## Glycosyl transferase family 3 N-terminal domain-containing protein (PA2609), Pseudomonas aeruginosa

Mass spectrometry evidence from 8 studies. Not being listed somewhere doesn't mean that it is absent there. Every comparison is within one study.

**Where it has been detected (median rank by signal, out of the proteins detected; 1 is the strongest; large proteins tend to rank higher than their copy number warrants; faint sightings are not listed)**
cultured cells — #1300 of 3800 (5 studies, 720 to 2100)
cultured cells (Pseudomonas aeruginosa with Pseudomonas phage WCHPA-P1) — #1300 of 3400 (1 study)

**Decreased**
Pseudomonas aeruginosa clinical isolate LESB58 grown in cation-adjusted Mueller-Hinton broth; carbenicillin (4 h) vs untreated 4 h control: 2.4× (n=4)

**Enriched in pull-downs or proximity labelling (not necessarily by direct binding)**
probe-labelled, biotin-enriched proteins from Pseudomonas aeruginosa PAO1 cells; heme probe IW39 vs DMSO, cells grown in minimal medium: 3.9× (n=4)